# NBDY (Negative regulator of P-body association), Homo sapiens

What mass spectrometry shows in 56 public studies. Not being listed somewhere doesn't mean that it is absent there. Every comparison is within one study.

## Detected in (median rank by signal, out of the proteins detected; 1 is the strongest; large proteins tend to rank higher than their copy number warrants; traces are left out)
- DAOY cells [#1800 of 7000 (1 study)]
- MOLT-4 cells [#2400 of 5000 (1 study)]
- embryonic stem cells [#2900 of 7200 (1 study)]
- HUVEC [#3200 of 8500 (1 study)]
- aortic endothelial cells [#3300 of 8600 (1 study)]
- SEM cells [#3200 of 8100 (1 study)]
- liver endothelial cells [#3400 of 8400 (1 study)]
- T-ALL cells [#3300 of 7500 (1 study)]
- lung endothelial cells [#3500 of 8500 (1 study)]
- kidney endothelial cells [#3600 of 8500 (1 study)]
- blood outgrowth endothelial cells [#3700 of 8300 (1 study)]
- A2780 cells [#3400 of 7300 (1 study)]
- mesenchymal stem cells [#3400 of 6800 (1 study)]
- HEK293T cells [#3200 of 6000 (4 studies, 1900 to 4200)]
- A549-ACE2 cells [#3000 of 5100 (1 study)]
- A549-ACE2 cells (Homo sapiens with Severe acute respiratory syndrome coronavirus 2) [#3000 of 5200 (1 study)]
- brain endothelial cells [#3800 of 8500 (1 study)]
- MCF7 and T47D cells [#3600 of 7400 (1 study)]
- lymphoma cell lines [#4200 of 9100 (1 study)]
- HEL cells [#3400 of 5500 (1 study)]
- PANC-1 cells [#4400 of 8600 (1 study)]
- MDA-MB-231 cells [#3500 of 5700 (3 studies, 2700 to 3900)]
- cardiac endothelial cells [#4400 of 8400 (1 study)]
- A549 cells (Homo sapiens with Simian adenovirus Y25 with Severe acute respiratory syndrome coronavirus 2) [#3800 of 6400 (1 study)]
- A549 cells [#4200 of 7200 (2 studies, 3900 to 4400)]
- endothelial colony forming cells [#4500 of 8300 (1 study)]
- induced pluripotent stem cells [#4600 of 8400 (2 studies, 4500 to 4700)]
- luminal progenitor cells [#3900 of 5800 (1 study)]
- prostate cancer cells [#5000 of 9600 (1 study)]
- JJN-3 cells [#4700 of 8400 (1 study)]
- head and neck squamous cell carcinoma tumor [#5000 of 9200 (1 study)]
- MCF7 cells [#4300 of 6600 (1 study)]
- cancer cell lines [#4500 of 7300 (1 study)]
- U2OS cells [#4600 of 7200 (2 studies)]
- iPSC-derived neural cells [#5000 of 8300 (1 study)]
- Merkel cell carcinoma xenograft tumor (Homo sapiens with Mus musculus) [#5700 of 11000 (1 study)]
- OCI-Ly1 cells [#5000 of 7900 (1 study)]
- iPSC-derived microglia [#4500 of 6500 (1 study)]
- Calu-3 cells (Homo sapiens with Severe acute respiratory syndrome coronavirus 2) [#4900 of 7400 (1 study)]
- SH-SY5Y cells [#5100 of 8100 (4 studies, 2500 to 6500)]
- MAST109 cells [#5300 of 8700 (1 study)]
- Mast97 cells [#5400 of 8700 (1 study)]
- HEK293 Flp-In cells [#5300 of 8400 (1 study)]
- KCNR cells [#5400 of 8700 (1 study)]
- foreskin fibroblasts [#5000 of 7200 (1 study)]
- ovarian tumor [#5600 of 8900 (1 study)]
- HCT116 cells [#5300 of 7800 (3 studies, 3300 to 6200)]
- NCI-H929 cells [#5500 of 8500 (1 study)]

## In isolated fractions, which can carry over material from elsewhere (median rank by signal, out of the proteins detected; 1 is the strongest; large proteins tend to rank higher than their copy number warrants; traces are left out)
- UL3 cells, acid-soluble proteins [#48 of 340 (1 study)]

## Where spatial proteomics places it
- cytosol [NCI-H2009 cells, HEK293 cells]

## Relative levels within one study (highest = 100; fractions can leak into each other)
- SK-N-AS cells 100, HEK293T cells 90, Jurkat cells 63, CAL-33 cells 34

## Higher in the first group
- auxin-induced UPF1 depletion (18 h) vs DMSO — human HCT116 cells with auxin-inducible degron-tagged UPF1 — 1.7-fold (n=5)
- auxin-induced UPF1 depletion (24 h) vs DMSO — human HCT116 cells with auxin-inducible degron-tagged UPF1 — 1.7-fold (n=4)
- Ngn2-induced neurons (18 days) vs hiPSCs — human hiPSC-derived Ngn2-induced neurons vs human hiPSCs — 38-fold (n=2)
- day 1 vs day 0 of neuronal differentiation — H9 human embryonic stem cells differentiating into induced neurons by NGN2 induction — 2.2-fold (n=2)
- day 2 vs day 0 of neuronal differentiation — H9 human embryonic stem cells differentiating into induced neurons by NGN2 induction — 2.3-fold (n=2)
- day 4 vs day 0 of neuronal differentiation — H9 human embryonic stem cells differentiating into induced neurons by NGN2 induction — 2.7-fold (n=2)
- day 6 vs day 0 of neuronal differentiation — H9 human embryonic stem cells differentiating into induced neurons by NGN2 induction — 2.6-fold (n=2); this study has 3 more such comparisons
- iPSC 201B7 vs parental dermal fibroblasts — human induced pluripotent stem cells 201B7 vs human dermal fibroblasts HDF1388 in culture — quantified only in iPSC (n=3)

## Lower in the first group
- SARS-CoV-2 infection (24 h) vs mock — human A549-ACE2 cells — 1.8-fold (n=4)
- WEHI-092 (10 µM, 6 h) vs DMSO — human DLD-1 colorectal cancer cells — 1.8-fold (n=5)
- WEHI-092 (6 h) vs DMSO — human DLD-1 colorectal adenocarcinoma cells — 1.8-fold (n=5)
- 10-fold excess cysteine vs complete medium (24 h) — human HEK293T cells — 1.6-fold (n=4)
- MG132 vs DMSO in complete medium — human HEK293T cells — 1.6-fold (n=4)
- MG132 vs DMSO in cysteine-free medium — human HEK293T cells — 1.8-fold (n=4)
- DON plus prostratin vs untreated — human U937 promonocytic cells — 1.4-fold (n=3)

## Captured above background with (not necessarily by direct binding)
- GlcNAz labeling vs no GlcNAz — GlcNAz click-chemistry pull-downs from human HEK293T cells — 6.8-fold (n=3)
- GFP-VPS4a pull-down vs GFP control pull-down — anti-GFP pull-downs from human U2OS cells — quantified only in VPS4a bait (n=3)

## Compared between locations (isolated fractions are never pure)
- nucleus vs cytosol, resting cells — Homo sapiens CD4+ T cells — 4.1-fold lower (n=3)
- membrane/organelle fraction vs cytosol, resting cells — Homo sapiens CD4+ T cells — 3.5-fold lower (n=3)